## NHE6 knockout versus wild-type rat hippocampus at 8.5 months [1-274 of 823]

NHE6 (Slc9a6) is an X-linked endosomal sodium/proton exchanger whose loss causes Christianson syndrome, a neurodegenerative disorder marked by endolysosomal dysfunction. Hippocampi from adult male NHE6-null rats were compared with wild-type controls by tandem-mass-tag proteomics.

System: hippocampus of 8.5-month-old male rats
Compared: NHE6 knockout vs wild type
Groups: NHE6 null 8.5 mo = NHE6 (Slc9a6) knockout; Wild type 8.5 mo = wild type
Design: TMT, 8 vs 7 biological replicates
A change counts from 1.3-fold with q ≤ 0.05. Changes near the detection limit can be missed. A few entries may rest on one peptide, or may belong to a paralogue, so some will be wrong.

Of 9832 proteins compared, 566 were higher and 257 lower in “NHE6 null 8.5 mo” than in “Wild type 8.5 mo”.

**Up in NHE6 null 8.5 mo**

| Gene | Protein name | Fold | Consistent replicates |
| --- | --- | --- | --- |
| S100a4 | Protein S100-A4 | 7.3-fold | 8/8 |
| Lgals3 | Galectin | 6.6-fold | 8/8 |
| Hspb1 | Heat shock protein beta-1 | 6.3-fold | 8/8 |
| Gpnmb | Transmembrane glycoprotein NMB | 6.1-fold | 8/8 |
| S100a6 | Protein S100-A6 | 5.7-fold | 8/8 |
| Vim | Vimentin | 5.6-fold | 8/8 |
| Glipr2 | GLI pathogenesis-related 2 | 5.2-fold | 8/8 |
| Capg | Macrophage-capping protein | 5.1-fold | 8/8 |
| Anxa1 | Annexin A1 | 4.9-fold | 8/8 |
| Cd68 | Macrosialin | 4.8-fold | 8/8 |
| S1pr3 | Sphingosine-1-phosphate receptor 3 | 4.7-fold | 8/8 |
| S100a3 | Protein S100-A3 | 4.1-fold | 8/8 |
| A2m | Alpha-2-macroglobulin | 3.7-fold | 8/8 |
| S100a10 | Protein S100-A10 | 3.7-fold | 8/8 |
| Gfap | Glial fibrillary acidic protein | 3.7-fold | 8/8 |
| Scn7a | Sodium channel protein type 7 subunit alpha | 3.3-fold | 8/8 |
| Bst2 | Bone marrow stromal antigen 2 | 3.3-fold | 8/8 |
| Mt1m |  | 3.2-fold | 8/8 |
| Cldn9 | Claudin | 3.1-fold | 8/8 |
| Fas | Tumor necrosis factor receptor superfamily member 6 | 3.1-fold | 8/8 |
| Cd22 | B-cell receptor CD22 | 3.1-fold | 8/8 |
| Chi3l1 | Chitinase-3-like protein 1 | 3.1-fold | 8/8 |
| Hmcn1 | Hemicentin 1 | 3-fold | 8/8 |
| Gbp2 | Guanylate binding protein 2 | 3-fold | 8/8 |
| Csf1r | receptor protein-tyrosine kinase | 3-fold | 8/8 |
| Ctsz | Cathepsin Z | 2.9-fold | 8/8 |
| C2 | Complement C2 | 2.8-fold | 8/8 |
| Anxa2 | Annexin A2 | 2.8-fold | 8/8 |
| Adcy10 | Adenylate cyclase type 10 | 2.8-fold | 8/8 |
| Flnc | Filamin-C | 2.8-fold | 8/8 |
| RT1-A2 | RT1 class I, A2 | 2.7-fold | 8/8 |
| Psmb10 | Proteasome subunit beta type-10 | 2.7-fold | 8/8 |
| Gbp6 | Guanylate binding protein family member 6 | 2.7-fold | 8/8 |
| Grn | Progranulin | 2.7-fold | 8/8 |
| Mgst1 | Microsomal glutathione S-transferase 1 | 2.6-fold | 8/8 |
| Sema5b |  | 2.6-fold | 8/8 |
| Cd44 | CD44 antigen | 2.6-fold | 8/8 |
| Cd63 | CD63 antigen | 2.6-fold | 8/8 |
| Cp | Ceruloplasmin | 2.6-fold | 8/8 |
| Ctss | Cathepsin S | 2.5-fold | 8/8 |
| C4 | Complement C4 | 2.5-fold | 8/8 |
| Mt1 | Metallothionein-1 | 2.5-fold | 8/8 |
| Serping1 | Plasma protease C1 inhibitor | 2.5-fold | 8/8 |
| Ncf1 | Neutrophil cytosolic factor 1 | 2.5-fold | 8/8 |
| C1qa | Complement C1q subcomponent subunit A | 2.5-fold | 8/8 |
| Apod | Apolipoprotein D | 2.5-fold | 8/8 |
| Cd74 | H-2 class II histocompatibility antigen gamma chain | 2.4-fold | 8/8 |
| Tcirg1 | V-type proton ATPase subunit a | 2.4-fold | 8/8 |
| Xaf1 | XIAP associated factor 1 | 2.4-fold | 8/8 |
| Pld4 | Phospholipase D family, member 4 | 2.4-fold | 8/8 |
| Trem2 | Triggering receptor expressed on myeloid cells 2 | 2.3-fold | 8/8 |
| Itgb2 | Integrin beta | 2.3-fold | 8/8 |
| Zbp1 | Z-DNA binding protein 1 | 2.3-fold | 8/8 |
| Atp2b4 | Plasma membrane calcium-transporting ATPase 4 | 2.3-fold | 8/8 |
| Itgam | Integrin subunit alpha D | 2.3-fold | 8/8 |
| Anxa3 | Annexin A3 | 2.3-fold | 8/8 |
| Fgl2 | Fibrinogen-like 2 | 2.3-fold | 8/8 |
| S100a11 | Protein S100-A11 | 2.3-fold | 8/8 |
| Fabp4 | Fatty acid binding protein 4 | 2.3-fold | 7/8 |
| Lgals1 | Galectin-1 | 2.3-fold | 8/8 |
| RGD1309362 | Interferon-gamma-inducible GTPase Ifgga1 protein | 2.3-fold | 8/8 |
| Mlc1 | Modulator of VRAC current 1 | 2.3-fold | 8/8 |
| Phyhd1 | Phytanoyl-CoA dioxygenase domain-containing protein 1 | 2.3-fold | 8/8 |
| Isg15 | Ubiquitin-like protein ISG15 | 2.3-fold | 8/8 |
| LOC103694908 |  | 2.3-fold | 8/8 |
| C1qb | Adiponectin a | 2.2-fold | 8/8 |
| Synm | Synemin | 2.2-fold | 8/8 |
| Rac2 | small monomeric GTPase | 2.2-fold | 8/8 |
| Rnaset2 | Ribonuclease T2 | 2.2-fold | 8/8 |
| Gucy2d | Guanylate cyclase 2D | 2.2-fold | 8/8 |
| Tmem176b | Transmembrane protein 176B | 2.2-fold | 8/8 |
| Ikzf1 |  | 2.2-fold | 8/8 |
| Itgal | Integrin subunit alpha L | 2.2-fold | 8/8 |
| Edil3 | EGF-like repeat and discoidin I-like domain-containing protein 3 | 2.2-fold | 8/8 |
| Fabp7 | Fatty acid-binding protein, brain | 2.2-fold | 8/8 |
| Unc93b1 | Protein unc-93 homolog B1 | 2.2-fold | 8/8 |
| Ptpn6 | Tyrosine-protein phosphatase non-receptor type 6 | 2.2-fold | 8/8 |
| Lrrn4cl |  | 2.2-fold | 8/8 |
| Niban1 | Protein Niban 1 | 2.2-fold | 8/8 |
| Icam1 | Intercellular adhesion molecule 1 | 2.2-fold | 8/8 |
| Cnn3 | Calponin-3 | 2.2-fold | 8/8 |
| Ncf4 | Neutrophil cytosol factor 4 | 2.1-fold | 8/8 |
| Pdlim4 | PDZ and LIM domain protein 4 | 2.1-fold | 8/8 |
| Arpc1b | Actin-related protein 2/3 complex subunit 1B | 2.1-fold | 8/8 |
| Blnk | B-cell linker protein | 2.1-fold | 8/8 |
| Marcksl1 | MARCKS-related protein | 2.1-fold | 8/8 |
| Fcrl2 | Fc receptor-like 2 | 2.1-fold | 7/8 |
| Lgals3bp | Galectin-3-binding protein | 2.1-fold | 8/8 |
| Pycard | PYD and CARD domain containing | 2.1-fold | 8/8 |
| Golm1 | Golgi membrane protein 1 | 2.1-fold | 8/8 |
| Tnfaip8l2 | Tumor necrosis factor alpha-induced protein 8-like protein 2 | 2.1-fold | 8/8 |
| Ube2l6 | Ubiquitin/ISG15-conjugating enzyme E2 L6 | 2.1-fold | 8/8 |
| Plek | Pleckstrin | 2.1-fold | 8/8 |
| Clic1 | Chloride intracellular channel protein 1 | 2.1-fold | 8/8 |
| Cybrd1 | Plasma membrane ascorbate-dependent reductase CYBRD1 | 2-fold | 8/8 |
| Pla2g7 |  | 2-fold | 8/8 |
| Tapbp | TAP binding protein | 2-fold | 8/8 |
| Aif1 | Allograft inflammatory factor 1 | 2-fold | 8/8 |
| Ifit3 | Interferon-induced protein with tetratricopeptide repeats 3 | 2-fold | 8/8 |
| Ptprc | Receptor-type tyrosine-protein phosphatase C | 2-fold | 8/8 |
| Hpgds | Hematopoietic prostaglandin D synthase | 2-fold | 8/8 |
| Lgmn |  | 2-fold | 8/8 |
| Cd4 | T-cell surface glycoprotein CD4 | 2-fold | 8/8 |
| Fcer1g | High affinity immunoglobulin epsilon receptor subunit gamma | 2-fold | 8/8 |
| Icoslg | Inducible T-cell co-stimulator ligand | 2-fold | 8/8 |
| Lsp1 | Lymphocyte specific 1, isoform CRA_a | 2-fold | 8/8 |
| Ceacam20 | CEA cell adhesion molecule 20 | 2-fold | 8/8 |
| Fcgr2 | Low affinity immunoglobulin gamma Fc region receptor II | 2-fold | 8/8 |
| Mmp2 | 72 kDa type IV collagenase | 2-fold | 8/8 |
| Adamts4 | A disintegrin and metalloproteinase with thrombospondin motifs 4 | 2-fold | 8/8 |
| St14 | Suppressor of tumorigenicity 14 protein homolog | 2-fold | 8/8 |
| B2m | Beta-2-microglobulin | 2-fold | 8/8 |
| Tagln2 | Transgelin-2 | 2-fold | 8/8 |
| Hcls1 | Hematopoietic lineage cell-specific protein | 1.9-fold | 8/8 |
| Itih3 | Inter-alpha-trypsin inhibitor heavy chain H3 | 1.9-fold | 8/8 |
| Ctsh | Pro-cathepsin H | 1.9-fold | 8/8 |
| Npc2 | NPC intracellular cholesterol transporter 2 | 1.9-fold | 8/8 |
| Epcam | Epithelial cell adhesion molecule | 1.9-fold | 8/8 |
| Ahnak | AHNAK nucleoprotein | 1.9-fold | 8/8 |
| Lpcat2 | Lysophosphatidylcholine acyltransferase 2 | 1.9-fold | 8/8 |
| Igtp |  | 1.9-fold | 8/8 |
| Slc29a3 | Equilibrative nucleoside transporter 3 | 1.9-fold | 8/8 |
| Gdpd2 | Glycerophosphodiester phosphodiesterase domain containing 2 | 1.9-fold | 8/8 |
| S100a13 |  | 1.9-fold | 8/8 |
| Dnase2 | Deoxyribonuclease-2-alpha | 1.9-fold | 8/8 |
| Pygl | Glycogen phosphorylase, liver form | 1.9-fold | 8/8 |
| Pgm5 | Phosphoglucomutase-like protein 5 | 1.9-fold | 8/8 |
| Hgf | Hepatocyte growth factor | 1.9-fold | 8/8 |
| Clu | Clusterin | 1.9-fold | 8/8 |
| Fhod3 | Formin homology 2 domain containing 3 | 1.9-fold | 8/8 |
| Adamts1 | A disintegrin and metalloproteinase with thrombospondin motifs 1 | 1.9-fold | 8/8 |
| Piga | Phosphatidylinositol glycan anchor biosynthesis, class A | 1.9-fold | 8/8 |
| Psmb8 | Proteasome subunit beta type-8 | 1.9-fold | 8/8 |
| Fgd2 | FYVE, RhoGEF and PH domain containing 2 | 1.9-fold | 8/8 |
| Bdkrb2 | B2 bradykinin receptor | 1.9-fold | 8/8 |
| Ripk1 | Receptor-interacting serine/threonine-protein kinase 1 | 1.9-fold | 8/8 |
| Prkcd | Protein kinase C delta type | 1.9-fold | 8/8 |

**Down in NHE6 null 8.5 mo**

| Gene | Protein | Fold | Consistent replicates |
| --- | --- | --- | --- |
| Slc9a6 | Sodium/hydrogen exchanger 6 | 7.3-fold | 8/8 |
| Prss35 | Inactive serine protease 35 | 4.3-fold | 8/8 |
| Rfx2 | DNA-binding protein RFX2 | 4.1-fold | 8/8 |
| Mog | Myelin-oligodendrocyte glycoprotein | 3.8-fold | 8/8 |
| Mbp | Myelin basic protein | 3.7-fold | 8/8 |
| Cdhr2 | Cadherin-related family member 2 | 3.7-fold | 8/8 |
| Ninj2 | Ninjurin-2 | 3.6-fold | 8/8 |
| Anlnl1 | Anillin | 3.5-fold | 8/8 |
| Cldn11 | Claudin | 3.4-fold | 8/8 |
| Plp1 | Myelin proteolipid protein | 3.2-fold | 8/8 |
| Mobp | Myelin-associated oligodendrocyte basic protein | 3-fold | 8/8 |
| Tspan2 | Tetraspanin-2 | 2.7-fold | 8/8 |
| Zfhx3 |  | 2.6-fold | 8/8 |
| Cnp | 2',3'-cyclic-nucleotide 3'-phosphodiesterase | 2.5-fold | 8/8 |
| Cd82 |  | 2.3-fold | 8/8 |
| Cpm |  | 2.3-fold | 8/8 |
| Fbxw7 | F-box/WD repeat-containing protein 7 | 2.3-fold | 8/8 |
| Mag | Myelin-associated glycoprotein | 2.3-fold | 8/8 |
| Bin1 | Bin1 protein | 2.2-fold | 8/8 |
| Filip1 | Filamin A interacting protein 1 | 2.2-fold | 8/8 |
| Ca2 | Carbonic anhydrase 2 | 2.2-fold | 8/8 |
| Pbld | Phenazine biosynthesis-like domain-containing protein | 2.2-fold | 8/8 |
| Cdc42ep2 | Cdc42 effector protein 2 | 2.2-fold | 8/8 |
| S1pr5 | Sphingosine 1-phosphate receptor 5 | 2.1-fold | 8/8 |
| Enpp6 | Glycerophosphocholine cholinephosphodiesterase ENPP6 | 2-fold | 8/8 |
| Nt5e | 5'-nucleotidase | 2-fold | 8/8 |
| Arsa | Arylsulfatase A | 1.8-fold | 8/8 |
| Mageb6b1 | MAGE family member B6B1 | 1.8-fold | 8/8 |
| Ca14 | carbonic anhydrase | 1.8-fold | 8/8 |
| Nlrc3 | NLR family, CARD domain containing 3 | 1.8-fold | 8/8 |
| Ppp1r14a | Protein phosphatase 1 regulatory subunit 14A | 1.8-fold | 8/8 |
| Ermn | Ermin | 1.8-fold | 8/8 |
| Nefh | Neurofilament heavy chain | 1.7-fold | 8/8 |
| Epdr1 | Mammalian ependymin-related protein 1 | 1.7-fold | 8/8 |
| Gjc3 | Gap junction protein | 1.7-fold | 8/8 |
| Epha8 | Ephrin type-A receptor 8 | 1.7-fold | 8/8 |
| Nefl | Neurofilament light polypeptide | 1.7-fold | 8/8 |
| Sirt2 | NAD-dependent protein deacetylase | 1.7-fold | 8/8 |
| Igsf8 |  | 1.7-fold | 8/8 |
| Wfs1 | Wolframin ER transmembrane glycoprotein | 1.7-fold | 8/8 |
| Ano3 | Anoctamin | 1.7-fold | 8/8 |
| Wipf3 | WAS/WASL-interacting protein family member 3 | 1.7-fold | 8/8 |
| Rem2 | GTP-binding protein REM 2 | 1.7-fold | 8/8 |
| Strip2 | Striatin interacting protein 2 | 1.7-fold | 8/8 |
| Dagla | Diacylglycerol lipase-alpha | 1.7-fold | 8/8 |
| Bok | Bcl-2-related ovarian killer protein | 1.7-fold | 8/8 |
| Yjefn3 | YjeF N-terminal domain containing 3 | 1.6-fold | 8/8 |
| Mrgbp | MRG domain binding protein | 1.6-fold | 7/8 |
| Josd2 | Josephin-2 | 1.6-fold | 8/8 |
| Ptpn3 | Tyrosine-protein phosphatase non-receptor type | 1.6-fold | 8/8 |
| Fhdc1 | FH2 domain-containing protein 1 | 1.6-fold | 8/8 |
| Dusp15 | Dual specificity protein phosphatase 15 | 1.6-fold | 8/8 |
| Scn4b | Sodium channel regulatory subunit beta-4 | 1.6-fold | 8/8 |
| Exoc3l4 |  | 1.6-fold | 8/8 |
| Art4 | NAD(P)(+)--arginine ADP-ribosyltransferase | 1.6-fold | 8/8 |
| Knl1 | Kinetochore scaffold 1 | 1.6-fold | 8/8 |
| Cabp7 | Calcium-binding protein 7 | 1.6-fold | 8/8 |
| Iqgap2 | IQ motif containing GTPase activating protein 2 | 1.6-fold | 8/8 |
| Dock5 | Dedicator of cytokinesis 5 | 1.6-fold | 8/8 |
| Tspan15 |  | 1.6-fold | 8/8 |
| Anln | Anillin | 1.6-fold | 8/8 |
| Rspo2 | R-spondin-2 | 1.6-fold | 8/8 |
| Kiaa1755 | KIAA1755 ortholog | 1.6-fold | 8/8 |
| Slco1c1 | Solute carrier organic anion transporter family member | 1.6-fold | 8/8 |
| Slc44a1 | Choline transporter-like protein | 1.6-fold | 8/8 |
| Hpca | Neuron-specific calcium-binding protein hippocalcin | 1.6-fold | 8/8 |
| Ndrg1 | Protein NDRG1 | 1.6-fold | 8/8 |
| Fxyd7 | FXYD domain-containing ion transport regulator 7 | 1.6-fold | 8/8 |
| Pskh1 |  | 1.6-fold | 8/8 |
| Inf2 | Inverted formin-2 | 1.6-fold | 8/8 |
| Opalin | Opalin | 1.6-fold | 8/8 |
| GLTP | Glycolipid transfer protein | 1.6-fold | 8/8 |
| Hsd11b1 | 11-beta-hydroxysteroid dehydrogenase 1 | 1.6-fold | 8/8 |
| Nefm | Neurofilament medium polypeptide | 1.5-fold | 8/8 |
| RGD1563888 |  | 1.5-fold | 8/8 |
| Acan | Aggrecan core protein | 1.5-fold | 8/8 |
| Car7 |  | 1.5-fold | 8/8 |
| Smco4 | Single-pass membrane and coiled-coil domain-containing protein 4 | 1.5-fold | 7/8 |
| Muc5b | Mucin 5B, oligomeric mucus/gel-forming | 1.5-fold | 8/8 |
| Prcp | Lysosomal Pro-X carboxypeptidase | 1.5-fold | 8/8 |
| Aldh1a1 | Aldehyde dehydrogenase 1A1 | 1.5-fold | 8/8 |
| Cdh19 | Cadherin19 | 1.5-fold | 8/8 |
| Camk4 | Calcium/calmodulin-dependent protein kinase type IV | 1.5-fold | 8/8 |
| Homer3 | Homer protein homolog 3 | 1.5-fold | 8/8 |
| Myo1d | Unconventional myosin-Id | 1.5-fold | 8/8 |
| Zbtb18 | Zinc finger and BTB domain containing 18 | 1.5-fold | 8/8 |
| Sipa1l3 | Signal-induced proliferation-associated 1 like 3 | 1.5-fold | 8/8 |
| Daam2 | Dishevelled associated activator of morphogenesis 2 | 1.5-fold | 8/8 |
| Prrt1 | Proline-rich transmembrane protein 1 | 1.5-fold | 8/8 |
| Ggh | Gamma-glutamyl hydrolase | 1.5-fold | 8/8 |
| Camk1d | calcium/calmodulin-dependent protein kinase | 1.5-fold | 8/8 |
| Rerg | Ras-related and estrogen-regulated growth inhibitor | 1.5-fold | 8/8 |
| Nrip3 | Nuclear receptor interacting protein 3 | 1.5-fold | 8/8 |
| Scn8a | Sodium channel protein type 8 subunit alpha | 1.5-fold | 8/8 |
| Zfyve21 | Zinc finger FYVE-type containing 21 | 1.5-fold | 8/8 |
| Neu4 | Sialidase-4 | 1.5-fold | 8/8 |
| Lsg1 | Large subunit GTPase 1 homolog | 1.5-fold | 8/8 |
| Gna15 | Guanine nucleotide-binding protein subunit alpha-15 | 1.5-fold | 8/8 |
| Bcas1 | Brain enriched myelin associated protein 1 | 1.5-fold | 8/8 |
| Cpne4 | Copine-4 | 1.5-fold | 8/8 |
| Gtf2h4 | General transcription factor IIH subunit 4 | 1.5-fold | 8/8 |
| Ski | Ski oncogene | 1.5-fold | 6/8 |
| Aspa | Aspartoacylase | 1.5-fold | 8/8 |
| Zfp57 | Zinc finger protein 57 | 1.5-fold | 8/8 |
| Hlf | Hepatic leukemia factor | 1.5-fold | 7/8 |
| Rhog | Rho-related GTP-binding protein RhoG | 1.5-fold | 8/8 |
| Kcna1 | Potassium voltage-gated channel subfamily A member 1 | 1.5-fold | 8/8 |
| Kcnab2 | Voltage-gated potassium channel subunit beta-2 | 1.5-fold | 8/8 |
| Fam177a1 |  | 1.5-fold | 8/8 |
| Grap2 | Adapter protein GRID | 1.5-fold | 8/8 |
| Ferd3l | Fer3-like bHLH transcription factor | 1.5-fold | 7/8 |
| Ina | Alpha-internexin | 1.5-fold | 8/8 |
| Kiaa1671 | KIAA1671 homolog | 1.5-fold | 8/8 |
| Rasgrp1 | RAS guanyl-releasing protein 1 | 1.5-fold | 8/8 |
| Crlf1 | Cytokine receptor-like factor 1 | 1.5-fold | 8/8 |
| Cacng8 | Voltage-dependent calcium channel gamma-8 subunit | 1.5-fold | 8/8 |
| Tuba8 | Tubulin alpha-8 chain | 1.5-fold | 8/8 |
| Kcnj10 | ATP-sensitive inward rectifier potassium channel 10 | 1.5-fold | 8/8 |
| Rad54l | DNA repair and recombination protein RAD54-like | 1.5-fold | 8/8 |
| Hapln1 | Hyaluronan and proteoglycan link protein 1 | 1.5-fold | 8/8 |
| Crygf | Gamma-crystallin F | 1.5-fold | 8/8 |
| Parl | Presenilin-associated rhomboid-like protein, mitochondrial | 1.4-fold | 8/8 |
| Camk2a | Calcium/calmodulin-dependent protein kinase type II subunit alpha | 1.4-fold | 8/8 |
| Dgkz | Diacylglycerol kinase zeta | 1.4-fold | 8/8 |
| Rph3a | Rabphilin-3A | 1.4-fold | 8/8 |
| Vav3 | Vav guanine nucleotide exchange factor 3 | 1.4-fold | 8/8 |
| Tigar | RCG30218, isoform CRA_b | 1.4-fold | 8/8 |
| Cdh9 | Cadherin 9 | 1.4-fold | 8/8 |
| Icam5 | Intercellular adhesion molecule 5 | 1.4-fold | 8/8 |
| Cdc42ep1 | Cdc42 effector protein 1 | 1.4-fold | 8/8 |
| Eml1 | Echinoderm microtubule-associated protein-like 1 | 1.4-fold | 8/8 |
| Cnih2 | Protein cornichon homolog 2 | 1.4-fold | 8/8 |
| Map6d1 |  | 1.4-fold | 8/8 |
| Slc35f3 | Solute carrier family 35, member F3 | 1.4-fold | 8/8 |
| Luzp1 | Leucine zipper protein 1 | 1.4-fold | 8/8 |
| Btbd17 | BTB domain containing 17 | 1.4-fold | 8/8 |
| Septin4 | Septin-4 | 1.4-fold | 8/8 |

The increases form a strong reactive-glia and innate-immune signature: GFAP, vimentin, galectin-3, GPNMB, CD68, CSF1R, annexins, S100 proteins and interferon-inducible proteins such as BST2 and GBP2. Many oligodendrocyte and myelin proteins are lower, including MBP, PLP1, MOG, MOBP, MAG, CNP, claudin-11 and ENPP6, which suggests reduced myelination. Because whole hippocampus was dissected, differences in how much adjacent white matter was included could add to the myelin changes.